== Bile acids in cecal contents of pregnant humanized germ-free mice on standard chow ==

Germ-free female mice were colonized with human fecal microbiota and kept on standard chow through gestation, without any probiotic. Their cecal contents were extracted in methanol and bile acids were quantified by targeted LC-MS/MS. In the gut, bacteria deconjugate and chemically modify the primary bile acids made by the liver, so the cecal pool reflects both host synthesis and microbial metabolism.

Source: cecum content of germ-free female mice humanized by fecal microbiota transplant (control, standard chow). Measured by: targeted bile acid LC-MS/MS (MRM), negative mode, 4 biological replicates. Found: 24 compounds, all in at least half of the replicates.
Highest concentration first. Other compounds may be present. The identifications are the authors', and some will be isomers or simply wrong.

rank	compound	seen_in
1	beta-Muricholic acid	4/4
2	alpha-Muricholic acid	4/4
3	12-Ketolithocholic acid sulfate	4/4
4	Lithocholic acid	4/4
5	Cholic acid	4/4
6	Tauro-beta-muricholic acid	4/4
7	Norcholic acid	4/4
8	Hyodeoxycholic acid	4/4
9	Isolithocholic acid	4/4
10	Lithocholic acid 3-sulfate	4/4
11	Chenodeoxycholic acid	4/4
12	Ursocholic acid	4/4
13	7,12-Diketolithocholic acid sulfate	4/4
14	Taurocholic acid	4/4
15	Taurodeoxycholic acid	4/4
16	Norursodeoxycholic acid	4/4
17	Allolithocholic acid	4/4
18	beta-Ursodeoxycholic acid	4/4
19	Tauro-alpha-muricholic acid	4/4
20	7-Ketolithocholic acid sulfate	4/4
21	Taurochenodeoxycholic acid	4/4
22	Glycodeoxycholic acid	3/4
23	Taurolithocholic acid	3/4
24	Taurohyodeoxycholic acid or Tauroursodeoxycholic acid	4/4

Beta-muricholic acid, a primary bile acid that is characteristic of mice, dominates, with alpha-muricholic acid well behind it. Unconjugated forms far outweigh their taurine conjugates, consistent with active bacterial deconjugation. Secondary and modified bile acids such as lithocholic acid and 12-ketolithocholic acid sulfate are also prominent.